ilvC (Ketol-acid reductoisomerase (NADP(+))), Citrobacter rodentium

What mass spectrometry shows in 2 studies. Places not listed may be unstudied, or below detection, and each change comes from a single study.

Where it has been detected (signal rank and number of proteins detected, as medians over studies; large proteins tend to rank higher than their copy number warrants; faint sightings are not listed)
* colon epithelium (Mus musculus with Citrobacter rodentium) | no. 3200 of 6300 (1 study)

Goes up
* EpCAM+ colonic epithelial cells sorted from distal colon of C57BL/6 mice | wild-type C. rodentium-attached cells (6 dpi) vs uninfected | 23× (n=3)
* EpCAM+ colonic epithelial cells sorted from distal colon of C57BL/6 mice | CRM12 C. rodentium-attached cells (6 dpi) vs uninfected | 7.7× (n=3)
* EpCAM+ colonic epithelial cells sorted from distal colon of C57BL/6 mice | C. rodentium-attached vs non-attached cells, wild-type infection at 6 dpi | 11× (n=3)
* EpCAM+ colonic epithelial cells sorted from distal colon of C57BL/6 mice | C. rodentium-attached vs non-attached cells, CRM12 infection at 6 dpi | 4× (n=3)